Transcriptional regulatory protein (CHLRE_02g097550v5), Chlamydomonas reinhardtii

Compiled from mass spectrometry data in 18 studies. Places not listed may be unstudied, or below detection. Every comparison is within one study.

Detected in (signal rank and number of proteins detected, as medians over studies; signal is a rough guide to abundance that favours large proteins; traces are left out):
cultured cells — no. 1200 of 2700 (16 studies, middle half 950 to 1400)

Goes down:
very low CO2 (24 h) vs high CO2, in wild type — Chlamydomonas reinhardtii CC-4349 cells grown photoautotrophically — 1.8-fold (n=6)

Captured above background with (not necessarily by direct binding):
HA-tagged uL5 pull-down (chloramphenicol) vs untagged control pull-down — anti-HA pull-downs from Chlamydomonas reinhardtii cells — 9.2-fold (n=3)
HA-tagged uS3 pull-down (chloramphenicol) vs wild-type untagged control pull-down — anti-HA pull-downs from Chlamydomonas reinhardtii cells — 13-fold (n=3)
uL5c-HA pull-down vs untagged control, both after 15 min at 40 °C — anti-HA pull-downs of plastid ribosomes (uL5c-HA) from Chlamydomonas reinhardtii CC-1690 cells vs anti-HA pull-downs from Chlamydomonas reinhardtii CC-1690 cells without HA-tagged protein — 7.7-fold (n=3)